**Homo sapiens Tudor-interacting repair regulator protein (NUDT16L1) (entries 1 to 245 of 491)**

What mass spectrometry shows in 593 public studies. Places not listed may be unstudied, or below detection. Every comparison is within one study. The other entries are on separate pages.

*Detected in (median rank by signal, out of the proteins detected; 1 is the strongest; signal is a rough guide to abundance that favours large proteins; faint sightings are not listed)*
  Merkel cell carcinoma xenograft tumor (Homo sapiens with Mus musculus) [#1200 of 11000 (1 study)]
  lens [#330 of 880 (2 studies, 250 to 420)]
  iPSC-derived dopaminergic neurons [#1400 of 8800 (1 study)]
  MO3.13 cells [#880 of 2400 (2 studies, 110 to 1600)]
  trophectoderm-like cells [#1700 of 8600 (1 study)]
  neurons [#1400 of 5800 (1 study)]
  hepatic progenitor cells [#1100 of 3400 (1 study)]
  cardiac organoids [#1400 of 5200 (2 studies, 840 to 2000)]
  skeletal muscle [#1400 of 4900 (2 studies, 880 to 1900)]
  brain organoids (Homo sapiens with Oropouche virus) [#1500 of 5200 (1 study)]
  double-positive cells [#1600 of 5800 (1 study)]
  OV231 cells [#1800 of 7200 (1 study)]
  teratoma [#1200 of 3400 (1 study)]
  LGG275 astrocytoma cells [#1500 of 5300 (1 study)]
  pheochromocytoma cells [#1300 of 3600 (1 study)]
  brain [#1600 of 5100 (3 studies, 1200 to 3000)]
  iPSC-derived cardiomyocyte differentiation culture [#1500 of 4400 (1 study)]
  WaGa cells (Homo sapiens with Merkel cell polyomavirus) [#1500 of 4200 (1 study)]
  cortical plate [#1200 of 2600 (1 study)]
  BT-474 cells [#1800 of 6100 (3 studies, 710 to 3000)]
  telencephalic organoids [#1800 of 5900 (1 study)]
  patient-derived glioblastoma cells [#1500 of 4100 (1 study)]
  hepatocyte-like cells [#1400 of 3300 (1 study)]
  ChiPS4 cells [#1500 of 3900 (1 study)]
  iPSC-derived neurons [#2000 of 6800 (6 studies, 940 to 3800)]
  OCI-Ly1 cells [#2100 of 7900 (1 study)]
  TT cells [#2200 of 8100 (1 study)]
  OPM-2 cells [#2200 of 8100 (1 study)]
  induced neurons [#2100 of 7000 (4 studies, 1700 to 3400)]
  induced pluripotent stem cells [#2200 of 7500 (16 studies, middle half 1700 to 2700)]
  hESC-derived organoids [#2100 of 7200 (1 study)]
  OE33 cells [#1900 of 5500 (1 study)]
  ventricular zone [#1300 of 2600 (1 study)]
  iPSC-derived cortical neurons [#1900 of 5500 (2 studies, 1400 to 2300)]
  myotubes [#1800 of 4800 (1 study)]
  mobilized peripheral blood CD34+ cells [#2300 of 8300 (1 study)]
  leukemic stem/progenitor cells [#2300 of 7800 (1 study)]
  NIH:OVCAR-3 cells [#1800 of 4900 (1 study)]
  PEO1 cells [#2100 of 6300 (1 study)]
  KYSE-270 cells [#2400 of 8300 (1 study)]
  iPSC-derived neural cells [#2400 of 8300 (1 study)]
  CD8+ CAR-T cells [#2100 of 6400 (1 study)]
  iPSC-derived neuronal cells [#2300 of 7600 (1 study)]
  naive T cells [#2000 of 5400 (1 study)]
  iPSC-derived cardiomyocytes [#2100 of 6300 (4 studies, 1900 to 3400)]
  Flp-In T-REx 293 cells [#2500 of 8300 (1 study)]
  cerebral organoids [#2100 of 6100 (7 studies, 1500 to 3900)]
  chronic lymphocytic leukemia cells [#1700 of 3800 (3 studies, 1600 to 2100)]
  skin tumor [#2200 of 6500 (1 study)]
  neural progenitor cells [#2400 of 7300 (3 studies, 1400 to 2400)]
  lentoid bodies [#2600 of 8700 (1 study)]
  embryonic stem cells [#2400 of 7200 (5 studies, 1900 to 5000)]
  OV81.2 cells [#2400 of 7200 (1 study)]
  HMC3 cells [#2600 of 8200 (1 study)]
  AML cells [#2200 of 5800 (4 studies, 900 to 2500)]
  KM12SM cells [#2400 of 6700 (1 study)]
  rectal cancer [#1800 of 4000 (1 study)]
  OCI-AML3 cells [#1900 of 4300 (3 studies, 1700 to 2700)]
  MDA-MB-231-LM2 cells [#2200 of 5600 (1 study)]
  A2780 cells [#2500 of 7300 (3 studies, 2300 to 3000)]
  breast tumor [#2200 of 5700 (2 studies, 1500 to 2900)]
  A549 cells (Homo sapiens with Influenza B virus) [#2200 of 5300 (1 study)]
  medulloblastoma tumor [#2700 of 8300 (1 study)]
  HMy2.C1R cells [#2600 of 7700 (1 study)]
  germinal vesicle oocytes [#2300 of 6000 (1 study)]
  kidney organoids [#1900 of 3800 (2 studies, 1600 to 2200)]
  MCF-7 cells [#2400 of 6400 (19 studies, middle half 1900 to 2800)]
  iPS cells [#1900 of 3800 (4 studies, 1600 to 2700)]
  conventional CD4+ T cells [#1700 of 3000 (1 study)]
  HBLAK cells [#1500 of 2400 (1 study)]
  PeTa cells [#1900 of 3700 (1 study)]
  pancreatic duct-like organoids [#2200 of 5200 (2 studies, 1400 to 3000)]
  SK-BR-3 cells [#2300 of 5600 (1 study)]
  SW1463 cells [#2900 of 8600 (1 study)]
  stem cell-derived islets [#2100 of 4700 (1 study)]
  regulatory T cells [#1700 of 3100 (1 study)]
  KURAMOCHI cells [#2300 of 5100 (1 study)]
  medulloblastoma [#2800 of 7700 (2 studies, 2600 to 2900)]
  MKL-1 cells (Homo sapiens with Merkel cell polyomavirus) [#2000 of 3900 (1 study)]
  peripheral blood mononuclear cells [#2500 of 5900 (2 studies, 1100 to 3800)]
  HEK293T cells [#2600 of 6700 (24 studies, middle half 2400 to 3400)]
  NCI-H660 cells [#3200 of 9500 (1 study)]
  neural stem cells [#3000 of 8400 (2 studies, 2400 to 3600)]
  PSN1 cells [#3100 of 8900 (1 study)]
  MCF10A cells [#2800 of 7200 (5 studies, 1800 to 4700)]
  D283 Med cells [#3200 of 9600 (1 study)]
  SK-OV-3 cells [#2300 of 4800 (1 study)]
  kidney cortex [#2600 of 6200 (1 study)]
  cerebellum [#2100 of 3800 (2 studies, 1600 to 2500)]
  U2OS cells [#2700 of 6400 (11 studies, middle half 2500 to 3400)]
  pluripotent stem cell-derived neurons [#2100 of 4100 (1 study)]
  HepG2 cells [#2900 of 7200 (15 studies, middle half 2700 to 3500)]
  CD4+ T cells [#3000 of 7700 (2 studies, 1900 to 4100)]
  interventricular septum [#2500 of 5400 (1 study)]
  colon organoids [#2900 of 7500 (1 study)]
  iPSC-derived astrocytes [#2800 of 6800 (4 studies, 2400 to 3200)]
  Huh1 cells [#2600 of 5900 (2 studies, 2500 to 2700)]
  fibroblasts [#3000 of 7600 (1 study)]
  iPSC-derived endothelial cells [#2800 of 6700 (1 study)]
  glioblastoma cells [#2900 of 7200 (3 studies, 2800 to 3600)]
  HEK293 cells [#2900 of 7100 (28 studies, middle half 2300 to 3400)]
  memory T cells [#2500 of 5500 (1 study)]
  testis [#2600 of 5700 (1 study)]
  stem cell-derived cardiomyocyte aggregates [#2200 of 4000 (1 study)]
  left ventricle [#2800 of 6700 (2 studies, 2600 to 3100)]
  Flp-In 293 cells [#3000 of 7700 (1 study)]
  LNCaP cells [#2800 of 6400 (4 studies, 2300 to 2800)]
  HAP1 cells [#2900 of 7100 (10 studies, middle half 2700 to 3800)]
  diffuse intrinsic pontine glioma cells [#2000 of 3300 (1 study)]
  VCaP cells [#2800 of 6300 (2 studies, 2600 to 2900)]
  jejunal mucosa [#2800 of 6400 (1 study)]
  SU.86.86 cells [#3100 of 7900 (1 study)]
  embryoid bodies [#3000 of 7200 (1 study)]
  iPSC-derived cardiac cells [#3000 of 6800 (1 study)]
  COR-L24 cells [#3300 of 8500 (1 study)]
  ES-2 cells [#2500 of 4800 (1 study)]
  DLD-1 cells [#2900 of 6600 (5 studies, 1600 to 3700)]
  MFM223 and MDA-MB-231 cells [#3000 of 6900 (1 study)]
  SK-N-BE(2) cells [#3100 of 7600 (1 study)]
  blood neutrophils [#2400 of 4300 (4 studies, 1700 to 3400)]
  RD cells [#3200 of 7700 (2 studies, 3100 to 3300)]
  pancreatic stellate cells [#2400 of 4200 (1 study)]
  SUM159PT cells [#2800 of 5600 (3 studies, 2300 to 3300)]
  KM12 cells [#2700 of 5500 (2 studies, 2500 to 3000)]
  SH-SY5Y cells [#3200 of 7500 (12 studies, middle half 2800 to 3900)]
  MOLM-13 cells [#2800 of 5800 (3 studies, 1100 to 3800)]
  OVCAR-3 cells [#3500 of 8700 (2 studies, 2000 to 4900)]
  K562 cells [#2900 of 6200 (15 studies, middle half 2400 to 3700)]
  CD3+ T cells [#2100 of 3100 (1 study)]
  22Rv1 cells [#3000 of 6300 (4 studies, 2800 to 3200)]
  dermal microvascular endothelial cells [#3100 of 6700 (2 studies, 2800 to 3300)]
  T-REx-293 cells [#3200 of 7100 (2 studies, 2800 to 3500)]
  medulla oblongata [#2000 of 2900 (1 study)]
  BLM cells [#3300 of 7700 (1 study)]
  cortical organoids [#2600 of 4900 (4 studies, 1700 to 2800)]
  2-cell embryo [#3000 of 6100 (1 study)]
  iPSC-derived podocytes [#2200 of 3400 (1 study)]
  craniopharyngioma [#2300 of 3600 (1 study)]
  skin [#2800 of 5400 (1 study)]
  MV4-11 cells [#3100 of 6700 (5 studies, 2200 to 4100)]
  blastocyst [#2900 of 5800 (1 study)]
  enteroids [#3000 of 6300 (1 study)]
  kidney [#2600 of 4500 (3 studies, 2400 to 3000)]
  MM6 cells [#3000 of 5900 (1 study)]
  pancreas [#3100 of 6300 (2 studies, 2800 to 3300)]
  cultured cancer cells [#3500 of 8300 (1 study)]
  Jurkat cells [#3200 of 6800 (11 studies, middle half 2800 to 3800)]
  KM12C cells [#3200 of 6800 (1 study)]
  colon goblet cells [#3200 of 6800 (1 study)]
  T47D cells [#3000 of 5900 (3 studies, 1900 to 3900)]
  olfactory bulb [#2200 of 3300 (1 study)]
  AGS cells [#2800 of 5300 (3 studies, 2200 to 3000)]
  pancreatic islets [#3200 of 6900 (1 study)]
  myocardium [#3000 of 6000 (1 study)]
  Calu-3 cells [#3400 of 7400 (2 studies, 3100 to 3600)]
  jejunal enterocytes [#3100 of 6200 (1 study)]
  U1 cells (Homo sapiens with Human immunodeficiency virus 1) [#3100 of 6400 (1 study)]
  A431 cells [#3500 of 8000 (2 studies, 3200 to 3800)]
  NCI-H2030 cells [#3100 of 6200 (1 study)]
  Purkinje cells [#2300 of 3400 (1 study)]
  skin organoid epidermis [#3300 of 7100 (1 study)]
  CD4+CCR6+ T cells [#2800 of 5000 (1 study)]
  skin-derived mast cells [#2500 of 4100 (1 study)]
  iPSC-derived retinal pigment epithelium [#3500 of 7600 (1 study)]
  IGROV1 cells [#2900 of 5200 (1 study)]
  K029A cells [#3200 of 6300 (1 study)]
  OCI-AML2 cells [#2900 of 5200 (2 studies, 2300 to 3500)]
  LP-1 cells [#3600 of 8100 (1 study)]
  adrenal gland [#3300 of 6900 (2 studies, 3000 to 3700)]
  CA1 region of hippocampus [#2900 of 5300 (1 study)]
  CD4+ CAR-T cells [#2900 of 5100 (1 study)]
  colon mucosa [#2800 of 4900 (1 study)]
  jejunal enteroids [#3300 of 6700 (1 study)]
  synovial membrane [#3400 of 7000 (1 study)]
  IMR-90 cells [#3500 of 7500 (1 study)]
  Huh7 cells (Homo sapiens with MERS coronavirus) [#3400 of 6900 (1 study)]
  HEK293T cells (Homo sapiens with Severe acute respiratory syndrome coronavirus 2) [#3000 of 5200 (1 study)]
  HFFF-TERT fibroblasts (Homo sapiens with Vaccinia virus) [#3100 of 5800 (1 study)]
  hippocampus [#3000 of 5300 (1 study)]
  colorectal cancer organoids [#3200 of 6300 (2 studies, 2500 to 4000)]
  THP-1 cells [#3200 of 6100 (10 studies, middle half 2800 to 3700)]
  CaOV3 cells [#2900 of 5000 (1 study)]
  proximal tubular epithelial cells [#3300 of 6400 (1 study)]
  HL-60 cells [#3100 of 5600 (2 studies, 3000 to 3200)]
  BE(2)-C cells [#3500 of 7400 (1 study)]
  Ewing sarcoma cells [#3500 of 7300 (1 study)]
  prostate cancer cells [#4000 of 9600 (1 study)]
  A549-hACE2 cells [#3400 of 6700 (1 study)]
  LS180 cells [#4300 of 11000 (1 study)]
  OVSAHO cells [#2900 of 5000 (1 study)]
  H441 cells [#3600 of 7700 (2 studies, 3500 to 3800)]
  JHOC-5 cells [#3400 of 6900 (2 studies, 3000 to 3800)]
  A549-hACE2 cells (Homo sapiens with Severe acute respiratory syndrome coronavirus 2) [#3400 of 6700 (1 study)]
  HT-29 cells [#4000 of 9100 (3 studies, 3600 to 4100)]
  colon cancer cells [#3300 of 6100 (1 study)]
  SK-MEL-147 cells [#3700 of 8000 (1 study)]
  THP-1 cells (Homo sapiens with Semliki Forest virus) [#2900 of 4900 (1 study)]
  HFFF-TERT fibroblasts [#3100 of 5700 (1 study)]
  iPSC-derived midbrain progenitor cells [#3400 of 6700 (1 study)]
  stem cell-derived cerebral organoids [#3100 of 5600 (1 study)]
  lung [#4000 of 8800 (3 studies, 3200 to 5900)]
  hepatocytes [#2800 of 4500 (3 studies, 2300 to 3000)]
  Calu-3 cells (Homo sapiens with Severe acute respiratory syndrome coronavirus 2) [#3700 of 7400 (3 studies, 3300 to 4600)]
  liver [#3300 of 6000 (6 studies, 2300 to 4800)]
  HUVEC [#3700 of 7500 (4 studies, 3300 to 5100)]
  A549 cells (Homo sapiens with Human adenovirus C serotype 5) [#3200 of 5600 (1 study)]
  liver sinusoidal endothelial cells [#3500 of 6800 (1 study)]
  N/TERT-1 keratinocytes [#3500 of 6900 (1 study)]
  MelJuSo cells [#3500 of 6700 (1 study)]
  MIA PaCa-2 cells [#3300 of 6100 (5 studies, 2900 to 4200)]
  cerebral cortex [#3200 of 5500 (1 study)]
  EA.hy926 cells [#3800 of 7900 (2 studies, 3500 to 4100)]
  MOLT-4 cells [#3200 of 5600 (2 studies, 3000 to 3400)]
  iPSC-derived cardioids [#2900 of 4600 (1 study)]
  peripheral blood leukemia cells [#3200 of 5600 (3 studies, 3100 to 3700)]
  Huh7 cells (Homo sapiens with SARS coronavirus) [#3400 of 6500 (1 study)]
  A549 cells (Homo sapiens with Simian adenovirus Y25 with Severe acute respiratory syndrome coronavirus 2) [#3400 of 6400 (1 study)]
  sperm [#3600 of 6800 (2 studies, 3200 to 3900)]
  brain microvascular endothelial cells [#3400 of 6300 (2 studies, 3000 to 3800)]
  pluripotent stem cells [#3200 of 5600 (1 study)]
  H460 cells [#3500 of 6500 (1 study)]
  Caco-2 cells [#3000 of 4900 (4 studies, 2600 to 3100)]
  NT2-D1 cells [#3000 of 4800 (1 study)]
  anterior lens capsule [#3200 of 5500 (1 study)]
  HT-1080 cells [#3600 of 6600 (2 studies, 3200 to 3900)]
  perirhinal cortex [#3100 of 4900 (1 study)]
  Mono-Mac-6 cells [#3400 of 6000 (1 study)]
  A1847 cells [#2900 of 4400 (1 study)]
  MDA-MB-231 cells [#3600 of 6800 (10 studies, middle half 3200 to 4600)]
  MM.1S cells [#3700 of 6900 (4 studies, 3300 to 4600)]
  GP2d cells [#3500 of 6200 (1 study)]
  glioma stem cells [#4100 of 8500 (2 studies, 2800 to 5400)]
  LPS141 cells [#3600 of 6600 (1 study)]
  RH36 cells [#2900 of 4300 (1 study)]
  HEK293 Flp-In cells [#4100 of 8400 (1 study)]
  KM12L4a cells [#3300 of 5600 (1 study)]
  A375 cells [#3800 of 7400 (6 studies, 920 to 5700)]
  PANC-1 cells [#3800 of 7200 (4 studies, 2400 to 5400)]
  dentate gyrus [#3100 of 4900 (1 study)]
  LS1034 cells [#4000 of 7900 (1 study)]
  cardiac endothelial cells [#4200 of 8400 (1 study)]
  Caco-2 cells (Homo sapiens with Severe acute respiratory syndrome coronavirus 2) [#3200 of 5100 (4 studies, 3100 to 3600)]
  TIG-3 cells [#3700 of 6700 (1 study)]
  entorhinal cortex [#3200 of 4800 (1 study)]
  OCI-AML5 cells [#3500 of 5900 (1 study)]